DE 20:4

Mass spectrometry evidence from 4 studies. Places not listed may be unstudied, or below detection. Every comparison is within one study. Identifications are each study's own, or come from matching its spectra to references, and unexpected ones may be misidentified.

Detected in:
  blood plasma (Homo sapiens); 1 study
  HT-1080 cells (Homo sapiens); 1 study
  heart ventricle (Mus musculus); 1 study
  blood plasma (Mus musculus); 1 study

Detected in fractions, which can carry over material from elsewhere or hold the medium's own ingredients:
  kidney cortex, mitochondria (Rattus norvegicus); 1 study

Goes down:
  alkylglycerol diet vs standard chow, in dilated cardiomyopathy — blood plasma of 26-week-old female mice — 1.5× (n=7)
  alkylglycerol diet vs standard chow, in non-transgenic mice — blood plasma of 26-week-old female mice — 1.8× (n=11)
  caPI3K transgene (homozygous) vs non-transgenic, females — ventricles of approximately 20-week-old female FVB/N mice — 1.9× (n=12)